# Sus scrofa SLC39A14 (Solute carrier family 39 member 14)

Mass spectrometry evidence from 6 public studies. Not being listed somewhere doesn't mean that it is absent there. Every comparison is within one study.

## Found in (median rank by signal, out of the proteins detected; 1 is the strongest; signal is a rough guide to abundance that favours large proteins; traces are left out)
  jejunum [rank 1500 of 3500 (1 study)]
  cecum [rank 1600 of 3500 (1 study)]
  pancreas [rank 2300 of 6000 (1 study)]
  granulosa cells [rank 1900 of 3700 (2 studies, 1600 to 2300)]
  liver [rank 2600 of 5600 (1 study)]
  distal colon [rank 2200 of 3200 (1 study)]

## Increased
  360 days vs 60 days of age, in backfat of Ningxiang barrow pigs: 1.8x (n=3)